Proteins co-immunoprecipitating with ASZ1 from adult mouse testis

ASZ1 (also called GASZ) is a germ-cell protein with ankyrin repeats and a SAM domain. It sits on the outer mitochondrial membrane and is needed for the piRNA pathway, which silences transposons during spermatogenesis. Lysates of adult wild-type mouse testes were immunoprecipitated with an anti-ASZ1 antibody or with non-specific rabbit IgG, and the captured proteins were compared.

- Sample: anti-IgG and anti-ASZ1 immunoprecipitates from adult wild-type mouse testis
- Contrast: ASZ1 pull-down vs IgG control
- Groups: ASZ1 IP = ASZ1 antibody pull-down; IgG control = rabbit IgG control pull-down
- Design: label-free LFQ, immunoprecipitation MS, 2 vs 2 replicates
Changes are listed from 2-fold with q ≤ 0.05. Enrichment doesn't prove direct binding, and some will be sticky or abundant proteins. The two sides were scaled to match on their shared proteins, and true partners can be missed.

Of 100 proteins tested, 22 were enriched.

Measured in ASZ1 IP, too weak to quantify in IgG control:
- Ankyrin repeat, SAM and basic leucine zipper domain-containing protein 1 (Asz1) [Q8VD46]; 2/2 replicates
- Glycerol-3-phosphate acyltransferase 2, mitochondrial (Gpat2) [Q14DK4]; 2/2 replicates
- Piwi-like protein 2 (Piwil2) [Q8CDG1]; 2/2 replicates
- RNA helicase Mov10l1 (Mov10l1) [Q99MV5]; 2/2 replicates
- Family with sequence similarity 186, member A (Fam186a) [K3W4Q5]; 2/2 replicates
- Sarcoplasmic/endoplasmic reticulum calcium ATPase 2 (Atp2a2) [O55143]; 2/2 replicates
- Tubulin beta-5 chain (Tubb5) [P99024]; 2/2 replicates
- ATPase family AAA domain-containing protein 3A (Atad3a) [Q925I1]; 2/2 replicates
- Spermatogenesis-associated protein 20 (Spata20) [Q80YT5]; 2/2 replicates
- Kelch-like protein 10 (Klhl10) [Q9D5V2]; 2/2 replicates
- Lamina-associated polypeptide 2, isoforms alpha/zeta (Tmpo) [Q61033]; 2/2 replicates
- Solute carrier family 2, facilitated glucose transporter member 3 (Slc2a3) [P32037]; 2/2 replicates
- Y-box-binding protein 3 (Ybx3) [Q9JKB3]; 2/2 replicates
- RuvB-like 2 (Ruvbl2) [Q9WTM5]; 2/2 replicates
- Interferon-inducible GTPase 5 (Irgc) [Q8C262]; 2/2 replicates
- Testis-specific serine kinase substrate (Tsks) [O54887]; 2/2 replicates
- Peroxiredoxin-4 (Prdx4) [O08807]; 2/2 replicates
- Fructose-bisphosphate aldolase A (Aldoa) [P05064]; 2/2 replicates
- Normal mucosa of esophagus-specific gene 1 protein (Nmes1) [Q810Q5]; 2/2 replicates
- Transcription intermediary factor 1-beta (Trim28) [Q62318]; 2/2 replicates
- Protein aurora borealis (Bora) [Q8BS90]; 2/2 replicates
- Tubulin alpha-8 chain (Tuba8) [Q9JJZ2]; 2/2 replicates

Besides ASZ1 itself, the pull-down recovers several core piRNA pathway factors: the PIWI protein PIWIL2 (MILI), the RNA helicase MOV10L1 and the mitochondrial acyltransferase GPAT2. Many of these proteins were seen only with the ASZ1 antibody, so their enrichment reflects presence against an empty background rather than a measured ratio. Co-purification shows membership of the same complex or membrane compartment, not necessarily direct binding.